== Caenorhabditis elegans CELE_F15B9.10 TPM domain-containing protein ==

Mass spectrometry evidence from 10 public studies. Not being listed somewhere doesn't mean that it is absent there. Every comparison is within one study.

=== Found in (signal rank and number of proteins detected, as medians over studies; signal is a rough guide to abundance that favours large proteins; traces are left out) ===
dauer larva: no. 1400 of 3100 (1 study)
young adult: no. 2200 of 4900 (1 study)
whole organism: no. 2200 of 4400 (2 studies, 2000 to 2300)
whole body: no. 2600 of 5100 (3 studies, 2000 to 3200)
whole animal: no. 3200 of 5500 (2 studies, 3000 to 3400)

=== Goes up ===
whole adult C. elegans worms | day 15 vs day 1 of adulthood, wild type | 2× (n=4)

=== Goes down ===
whole daf-2(e1370) mutant Caenorhabditis elegans larvae | L3 larvae (exiting dauer) vs dauer larvae | 5.2× (n=3)
insoluble fraction of lysate from non-synchronized hsp-17 deletion Caenorhabditis elegans heated at 37 °C | added Hsp16.2 vs no added chaperone | quantified only in lysate alone (n=4)